# Tubulin alpha chain (LOC100141266), Bos taurus

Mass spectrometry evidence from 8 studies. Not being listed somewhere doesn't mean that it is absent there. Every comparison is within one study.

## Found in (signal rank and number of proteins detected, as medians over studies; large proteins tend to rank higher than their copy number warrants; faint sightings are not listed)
  granulosa cells | #6 of 4100 (1 study)
  cumulus cells | #46 of 2100 (1 study)
  oocytes | #55 of 840 (1 study)
  MDBK cells | #190 of 3100 (1 study)
  MDBK cells (Bos taurus with Caprine alphaherpesvirus 1) | #200 of 3100 (1 study)
  blastocyst | #410 of 2300 (1 study)
  cerebral cortex | #630 of 1200 (1 study)
  sperm | #1100 of 1700 (1 study)

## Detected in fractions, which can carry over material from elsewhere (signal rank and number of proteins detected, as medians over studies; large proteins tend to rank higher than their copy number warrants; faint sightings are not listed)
  endometrium, decellularized extracellular matrix | #200 of 1900 (1 study)
  oviduct, decellularized extracellular matrix | #340 of 2500 (1 study)
  ovarian medulla, decellularized extracellular matrix | #410 of 2200 (1 study)
  ovarian cortex, decellularized extracellular matrix | #390 of 1900 (1 study)

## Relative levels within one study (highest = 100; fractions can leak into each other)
  endometrium decellularized extracellular matrix 100, oviduct decellularized extracellular matrix 51, ovarian medulla decellularized extracellular matrix 46, ovarian cortex decellularized extracellular matrix 44

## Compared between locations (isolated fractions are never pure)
  endometrium vs oviduct, in Bos taurus decellularized extracellular matrix: 1.9-fold higher (n=10)